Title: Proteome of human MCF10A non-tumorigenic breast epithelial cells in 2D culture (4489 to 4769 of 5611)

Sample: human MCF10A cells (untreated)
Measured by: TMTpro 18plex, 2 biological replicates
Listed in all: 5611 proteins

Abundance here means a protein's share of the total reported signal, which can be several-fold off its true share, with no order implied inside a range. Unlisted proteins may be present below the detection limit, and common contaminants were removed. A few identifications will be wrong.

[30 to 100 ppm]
gene,accession,protein
AAK1,Q2M2I8,AP2-associated protein kinase 1
ADISSP,Q9GZN8,Adipose-secreted signaling protein
AGO1,Q9UL18,Protein argonaute-1
AKR1C3,P42330,Aldo-keto reductase family 1 member C3
ALG13,Q9NP73,UDP-N-acetylglucosamine transferase subunit ALG13
ALG9,Q9H6U8,"Alpha-1,2-mannosyltransferase ALG9"
ALS2,Q96Q42,Alsin
AMFR,Q9UKV5,E3 ubiquitin-protein ligase AMFR
ANAPC16,Q96DE5,Anaphase-promoting complex subunit 16
ANO10,Q9NW15,Anoctamin-10
AP4B1,Q9Y6B7,AP-4 complex subunit beta-1
AP4M1,O00189,AP-4 complex subunit mu-1
AP5Z1,O43299,AP-5 complex subunit zeta-1
APLP2,Q06481,Amyloid beta precursor like protein 2
APOL2,Q9BQE5,Apolipoprotein L2
ARL2BP,Q9Y2Y0,ADP-ribosylation factor-like protein 2-binding protein
ARMCX3,Q9UH62,Armadillo repeat-containing X-linked protein 3
ASAP3,Q8TDY4,"Arf-GAP with SH3 domain, ANK repeat and PH domain-containing protein 3"
ATP7A,Q04656,Copper-transporting ATPase 1
B3GAT3,O94766,Galactosylgalactosylxylosylprotein 3-beta-glucuronosyltransferase 3
BCKDHA,P12694,"2-oxoisovalerate dehydrogenase subunit alpha, mitochondrial"
BCL7B,Q9BQE9,B-cell CLL/lymphoma 7 protein family member B
BLM,P54132,RecQ-like DNA helicase BLM
BLOC1S2,Q6QNY1,Biogenesis of lysosome-related organelles complex 1 subunit 2
BRAP,Q7Z569,BRCA1-associated protein
BRIP1,Q9BX63,Fanconi anemia group J protein
BSDC1,Q9NW68,BSD domain-containing protein 1
C6orf89,Q6UWU4,Bombesin receptor-activated protein C6orf89
C9orf72,Q96LT7,Guanine nucleotide exchange factor C9orf72
CAMKK2,Q96RR4,Calcium/calmodulin-dependent protein kinase kinase 2
CASC3,O15234,Protein CASC3
CCDC88A,Q3V6T2,Girdin
CCDC88C,Q9P219,Protein Daple
CD46,P15529,Membrane cofactor protein
CD81,P60033,CD81 antigen
CDC42EP1,Q00587,Cdc42 effector protein 1
CDCA2,Q69YH5,Cell division cycle-associated protein 2
CDH2,P19022,Cadherin-2
CENPM,Q9NSP4,Centromere protein M
CENPN,Q96H22,Centromere protein N
CERS6,Q6ZMG9,Ceramide synthase 6
CHAC2,Q8WUX2,Glutathione-specific gamma-glutamylcyclotransferase 2
CHKA,P35790,Choline kinase alpha
CIAO2A,Q9H5X1,Cytosolic iron-sulfur assembly component 2A
CIRBP,Q14011,Cold-inducible RNA-binding protein
CKAP2,Q8WWK9,Cytoskeleton-associated protein 2
CKB,P12277,Creatine kinase B-type
CLK1,P49759,Dual specificity protein kinase CLK1
CLU,P10909,Clusterin
CNOT3,O75175,CCR4-NOT transcription complex subunit 3
CNOT6,Q9ULM6,CCR4-NOT transcription complex subunit 6
CNPY3,Q9BT09,Protein canopy homolog 3
COMMD6,Q7Z4G1,COMM domain-containing protein 6
COPZ1,P61923,Coatomer subunit zeta-1
CRLF3,Q8IUI8,Cytokine receptor-like factor 3
CTH,P32929,Cystathionine gamma-lyase
CYHR1,Q6ZMK1,Cysteine and histidine-rich protein 1
DAP,P51397,Death-associated protein 1
DCAF7,P61962,DDB1- and CUL4-associated factor 7
DENND1A,Q8TEH3,DENN domain-containing protein 1A
DIP2C,Q9Y2E4,Disco-interacting protein 2 homolog C
DMAP1,Q9NPF5,DNA methyltransferase 1-associated protein 1
DMXL1,Q9Y485,DmX-like protein 1
DNA2,P51530,DNA replication ATP-dependent helicase/nuclease DNA2
DNPH1,O43598,5-hydroxymethyl-dUMP N-hydrolase
DPY30,Q9C005,Protein dpy-30 homolog
DVL1,O14640,Segment polarity protein dishevelled homolog DVL-1
EHMT2,Q96KQ7,Histone-lysine N-methyltransferase EHMT2
EIF1B,O60739,Eukaryotic translation initiation factor 1b
EIF2AK1,Q9BQI3,Eukaryotic translation initiation factor 2-alpha kinase 1
EIF4EBP1,Q13541,Eukaryotic translation initiation factor 4E-binding protein 1
EMC4,Q5J8M3,ER membrane protein complex subunit 4
EMC8,O43402,ER membrane protein complex subunit 8
EPCAM,P16422,Epithelial cell adhesion molecule
EPHB2,P29323,Ephrin type-B receptor 2
EPHX2,P34913,Bifunctional epoxide hydrolase 2
EPN3,Q9H201,Epsin-3
EXT2,Q93063,Exostosin-2
FAM20C,Q8IXL6,Extracellular serine/threonine protein kinase FAM20C
FAM8A1,Q9UBU6,Protein FAM8A1
FAM98C,Q17RN3,Protein FAM98C
FANCA,O15360,Fanconi anemia group A protein
FKBP9,O95302,Peptidyl-prolyl cis-trans isomerase FKBP9
FOXK2,Q01167,Forkhead box protein K2
GABPA,Q06546,GA-binding protein alpha chain
GALNT10,Q86SR1,Polypeptide N-acetylgalactosaminyltransferase 10
GLIPR1,P48060,Glioma pathogenesis-related protein 1
GLYATL2,Q8WU03,Glycine N-acyltransferase-like protein 2
GNB2,P62879,Guanine nucleotide-binding protein G(I)/G(S)/G(T) subunit beta-2
GOLGA1,Q92805,Golgin subfamily A member 1
GOLM2,Q6P4E1,Protein GOLM2
GPAM,Q9HCL2,"Glycerol-3-phosphate acyltransferase 1, mitochondrial"
GPAT3,Q53EU6,Glycerol-3-phosphate acyltransferase 3
GPATCH2,Q9NW75,G patch domain-containing protein 2
GPR108,Q9NPR9,Protein GPR108
H2AC20,Q16777,Histone H2A type 2-C
H2BC1,Q96A08,Histone H2B type 1-A
HEBP1,Q9NRV9,Heme-binding protein 1
HPS5,Q9UPZ3,BLOC-2 complex member HPS5
HS1BP3,Q53T59,HCLS1-binding protein 3
HSD17B2,P37059,17-beta-hydroxysteroid dehydrogenase type 2
HUS1,O60921,Checkpoint protein HUS1
HYPK,Q9NX55,Huntingtin-interacting protein K
IAH1,Q2TAA2,Isoamyl acetate-hydrolyzing esterase 1 homolog
ICAM1,P05362,Intercellular adhesion molecule 1
INPP5K,Q9BT40,Inositol polyphosphate 5-phosphatase K
IRF2BP2,Q7Z5L9,Interferon regulatory factor 2-binding protein 2
ITSN1,Q15811,Intersectin-1
JAK1,P23458,Tyrosine-protein kinase JAK1
KAT2A,Q92830,Histone acetyltransferase KAT2A
KDM4B,O94953,Lysine-specific demethylase 4B
KHNYN,O15037,Protein KHNYN
KIAA2013,Q8IYS2,Uncharacterized protein KIAA2013
KIFC1,Q9BW19,Kinesin-like protein KIFC1
KIN,O60870,DNA/RNA-binding protein KIN17
KNSTRN,Q9Y448,Small kinetochore-associated protein
L1CAM,P32004,Neural cell adhesion molecule L1
LATS1,O95835,Serine/threonine-protein kinase LATS1
LDAF1,Q96B96,Lipid droplet assembly factor 1
LMAN2L,Q9H0V9,VIP36-like protein
LRCH3,Q96II8,DISP complex protein LRCH3
LRP10,Q7Z4F1,Low-density lipoprotein receptor-related protein 10
LRWD1,Q9UFC0,Leucine-rich repeat and WD repeat-containing protein 1
LSM14A,Q8ND56,Protein LSM14 homolog A
LSM3,P62310,U6 snRNA-associated Sm-like protein LSm3
LSM7,Q9UK45,U6 snRNA-associated Sm-like protein LSm7
LZTS2,Q9BRK4,Leucine zipper putative tumor suppressor 2
MADD,Q8WXG6,MAP kinase-activating death domain protein
MAEA,Q7L5Y9,E3 ubiquitin-protein transferase MAEA
MAN1A1,P33908,"Mannosyl-oligosaccharide 1,2-alpha-mannosidase IA"
MAN2B2,Q9Y2E5,Epididymis-specific alpha-mannosidase
MB21D2,Q8IYB1,Nucleotidyltransferase MB21D2
MBNL2,Q5VZF2,Muscleblind-like protein 2
MBOAT7,Q96N66,Membrane-bound acylglycerophosphatidylinositol O-acyltransferase MBOAT7
MED29,Q9NX70,Mediator of RNA polymerase II transcription subunit 29
MFF,Q9GZY8,Mitochondrial fission factor
MIGA1,Q8NAN2,Mitoguardin 1
MKLN1,Q9UL63,Muskelin
MLLT6,P55198,Protein AF-17
MMGT1,Q8N4V1,ER membrane protein complex subunit 5
MOB4,Q9Y3A3,MOB-like protein phocein
MOCS2,O96033,Molybdopterin synthase sulfur carrier subunit
MPV17L2,Q567V2,Mpv17-like protein 2
MRFAP1,Q9Y605,MORF4 family-associated protein 1
MRPL55,Q7Z7F7,Large ribosomal subunit protein mL55
NAA20,P61599,N-alpha-acetyltransferase 20
NAA38,Q9BRA0,"N-alpha-acetyltransferase 38, NatC auxiliary subunit"
NBEA,Q8NFP9,Neurobeachin
NDE1,Q9NXR1,Nuclear distribution protein nudE homolog 1
NDUFAF3,Q9BU61,NADH dehydrogenase [ubiquinone] 1 alpha subcomplex assembly factor 3
NDUFB4,O95168,NADH dehydrogenase [ubiquinone] 1 beta subcomplex subunit 4
NDUFB6,O95139,NADH dehydrogenase [ubiquinone] 1 beta subcomplex subunit 6
NDUFB9,Q9Y6M9,NADH dehydrogenase [ubiquinone] 1 beta subcomplex subunit 9
NDUFS6,O75380,"NADH dehydrogenase [ubiquinone] iron-sulfur protein 6, mitochondrial"
NEDD4,P46934,E3 ubiquitin-protein ligase NEDD4
NF2,P35240,Merlin
NOL3,O60936,Nucleolar protein 3
NPTN,Q9Y639,Neuroplastin
NR2F6,P10588,Nuclear receptor subfamily 2 group F member 6
NSUN6,Q8TEA1,tRNA (cytosine(72)-C(5))-methyltransferase NSUN6
NT5C3B,Q969T7,7-methylguanosine phosphate-specific 5'-nucleotidase
NT5DC3,Q86UY8,5'-nucleotidase domain-containing protein 3
NT5E,P21589,5'-nucleotidase
NUDCD2,Q8WVJ2,NudC domain-containing protein 2
NUDT16,Q96DE0,U8 snoRNA-decapping enzyme
NUDT4,Q9NZJ9,Diphosphoinositol polyphosphate phosphohydrolase 2
NUP42,O15504,Nucleoporin NUP42
OS9,Q13438,Protein OS-9
OTUB2,Q96DC9,Ubiquitin thioesterase OTUB2
OXR1,Q8N573,Oxidation resistance protein 1
PAN2,Q504Q3,PAN2-PAN3 deadenylation complex catalytic subunit PAN2
PANK2,Q9BZ23,"Pantothenate kinase 2, mitochondrial"
PAPOLG,Q9BWT3,Poly(A) polymerase gamma
PCLAF,Q15004,PCNA-associated factor
PDE4D,Q08499,"3',5'-cyclic-AMP phosphodiesterase 4D"
PGGT1B,P53609,Geranylgeranyl transferase type-1 subunit beta
PIN4,Q9Y237,Peptidyl-prolyl cis-trans isomerase NIMA-interacting 4
PLEKHH3,Q7Z736,Pleckstrin homology domain-containing family H member 3
PMM1,Q92871,Phosphomannomutase 1
PNKP,Q96T60,Bifunctional polynucleotide phosphatase/kinase
POF1B,Q8WVV4,Protein POF1B
POGLUT3,Q7Z4H8,Protein O-glucosyltransferase 3
POLR2D,O15514,DNA-directed RNA polymerase II subunit RPB4
POLR2J,P52435,DNA-directed RNA polymerase II subunit RPB11-a
POLR3D,P05423,DNA-directed RNA polymerase III subunit RPC4
PPIL2,Q13356,RING-type E3 ubiquitin-protein ligase PPIL2
PRAF2,O60831,PRA1 family protein 2
PRDM2,Q13029,PR domain zinc finger protein 2
PRMT9,Q6P2P2,Protein arginine N-methyltransferase 9
PRODH,O43272,"Proline dehydrogenase 1, mitochondrial"
PTPRA,P18433,Receptor-type tyrosine-protein phosphatase alpha
PTRH1,Q86Y79,Peptidyl-tRNA hydrolase
PTRHD1,Q6GMV3,Putative peptidyl-tRNA hydrolase PTRHD1
RAB1B,Q9H0U4,Ras-related protein Rab-1B
RAB20,Q9NX57,Ras-related protein Rab-20
RAB29,O14966,Ras-related protein Rab-7L1
RAB4B,P61018,Ras-related protein Rab-4B
RABEP2,Q9H5N1,Rab GTPase-binding effector protein 2
RAP2C,Q9Y3L5,Ras-related protein Rap-2c
RBM15B,Q8NDT2,Putative RNA-binding protein 15B
RBM47,A0AV96,RNA-binding protein 47
RDH14,Q9HBH5,Retinol dehydrogenase 14
REEP4,Q9H6H4,Receptor expression-enhancing protein 4
RILPL1,Q5EBL4,RILP-like protein 1
RLIM,Q9NVW2,E3 ubiquitin-protein ligase RLIM
RMI1,Q9H9A7,RecQ-mediated genome instability protein 1
RNF170,Q96K19,E3 ubiquitin-protein ligase RNF170
RPS6KA5,O75582,Ribosomal protein S6 kinase alpha-5
RUSF1,Q96GQ5,RUS family member 1
SAMD1,Q6SPF0,Sterile alpha motif domain-containing protein 1
SBF2,Q86WG5,Myotubularin-related protein 13
SCAF1,Q9H7N4,"Splicing factor, arginine/serine-rich 19"
SCAMP3,O14828,Secretory carrier-associated membrane protein 3
SEC62,Q99442,Translocation protein SEC62
SEMA7A,O75326,Semaphorin-7A
SEPHS2,Q99611,"Selenide, water dikinase 2"
SERINC1,Q9NRX5,Serine incorporator 1
SFXN3,Q9BWM7,Sideroflexin-3
SH3BGRL3,Q9H299,SH3 domain-binding glutamic acid-rich-like protein 3
SIX2,Q9NPC8,Homeobox protein SIX2
SLBP,Q14493,Histone RNA hairpin-binding protein
SLC12A7,Q9Y666,Solute carrier family 12 member 7
SLC1A4,P43007,Neutral amino acid transporter A
SLC25A30,Q5SVS4,Kidney mitochondrial carrier protein 1
SLC25A44,Q96H78,Solute carrier family 25 member 44
SMAD5,Q99717,Mothers against decapentaplegic homolog 5
SMURF2,Q9HAU4,E3 ubiquitin-protein ligase SMURF2
SNAP23,O00161,Synaptosomal-associated protein 23
SNX13,Q9Y5W8,Sorting nexin-13
SOD1,P00441,Superoxide dismutase [Cu-Zn]
SORBS2,O94875,Sorbin and SH3 domain-containing protein 2
SP3,Q02447,Transcription factor Sp3
SPRTN,Q9H040,DNA-dependent metalloprotease SPRTN
SRCIN1,Q9C0H9,SRC kinase signaling inhibitor 1
SRPK2,P78362,SRSF protein kinase 2
STEAP4,Q687X5,Metalloreductase STEAP4
SUDS3,Q9H7L9,Sin3 histone deacetylase corepressor complex component SDS3
TAF6,P49848,Transcription initiation factor TFIID subunit 6
TAF9,Q16594,Transcription initiation factor TFIID subunit 9
TARBP2,Q15633,RISC-loading complex subunit TARBP2
TENT2,Q6PIY7,Poly(A) RNA polymerase GLD2
TGFBRAP1,Q8WUH2,Transforming growth factor-beta receptor-associated protein 1
THOC6,Q86W42,THO complex subunit 6
TIA1,P31483,Cytotoxic granule associated RNA binding protein TIA1
TIMM29,Q9BSF4,Mitochondrial import inner membrane translocase subunit Tim29
TMED5,Q9Y3A6,Transmembrane emp24 domain-containing protein 5
TMEM41A,Q96HV5,Transmembrane protein 41A
TNIP1,Q15025,TNFAIP3-interacting protein 1
TOM1,O60784,Target of Myb1 membrane trafficking protein
TP53BP2,Q13625,Apoptosis-stimulating of p53 protein 2
TRAPPC1,Q9Y5R8,Trafficking protein particle complex subunit 1
TRAPPC12,Q8WVT3,Trafficking protein particle complex subunit 12
TRIM3,O75382,Tripartite motif-containing protein 3
TSC22D4,Q9Y3Q8,TSC22 domain family protein 4
TSPAN14,Q8NG11,Tetraspanin-14
TTC38,Q5R3I4,Tetratricopeptide repeat protein 38
TUT1,Q9H6E5,Speckle targeted PIP5K1A-regulated poly(A) polymerase
UBASH3B,Q8TF42,Ubiquitin-associated and SH3 domain-containing protein B
UBE2J1,Q9Y385,Ubiquitin-conjugating enzyme E2 J1
UBL5,Q9BZL1,Ubiquitin-like protein 5
UBR3,Q6ZT12,E3 ubiquitin-protein ligase UBR3
UQCRH,P07919,"Cytochrome b-c1 complex subunit 6, mitochondrial"
UROD,P06132,Uroporphyrinogen decarboxylase
USP13,Q92995,Ubiquitin carboxyl-terminal hydrolase 13
VASN,Q6EMK4,Vasorin
VPS36,Q86VN1,Vacuolar protein-sorting-associated protein 36
WASF1,Q92558,Actin-binding protein WASF1
WDR4,P57081,tRNA (guanine-N(7)-)-methyltransferase non-catalytic subunit WDR4
WDR76,Q9H967,WD repeat-containing protein 76
ZBTB21,Q9ULJ3,Zinc finger and BTB domain-containing protein 21
ZDHHC21,Q8IVQ6,Palmitoyltransferase ZDHHC21
ZFPL1,O95159,Zinc finger protein-like 1
ZFYVE1,Q9HBF4,Zinc finger FYVE domain-containing protein 1
ZFYVE16,Q7Z3T8,Zinc finger FYVE domain-containing protein 16
ZNF280D,Q6N043,Zinc finger protein 280D
ZNF451,Q9Y4E5,E3 SUMO-protein ligase ZNF451
ZNF618,Q5T7W0,Zinc finger protein 618
ZNHIT2,Q9UHR6,Zinc finger HIT domain-containing protein 2
ZNHIT3,Q15649,Zinc finger HIT domain-containing protein 3
ZRANB2,O95218,Zinc finger Ran-binding domain-containing protein 2
ZWINT,O95229,Outer kinetochore KNL1 complex subunit ZWINT